# Candida albicans aromatic-amino-acid transaminase (ARO8)

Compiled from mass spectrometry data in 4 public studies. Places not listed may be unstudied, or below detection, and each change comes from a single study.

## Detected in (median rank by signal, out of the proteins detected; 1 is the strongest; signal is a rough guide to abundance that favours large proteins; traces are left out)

- cultured cells; #330 of 3600 (3 studies, 270 to 740)
- bone marrow-derived macrophages (Mus musculus with Candida albicans); #1200 of 9300 (1 study)

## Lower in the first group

- gid5 deletion vs wild type — Candida albicans cells — 2.1-fold (n=3)
- gid4 deletion vs wild type, before copper stress — Candida albicans cells — 1.7-fold (n=3)
- gid4 deletion vs wild type, 15 min copper stress — Candida albicans cells — 1.7-fold (n=3)
- gid4 deletion vs wild type, 60 min copper stress — Candida albicans cells — 1.5-fold (n=2)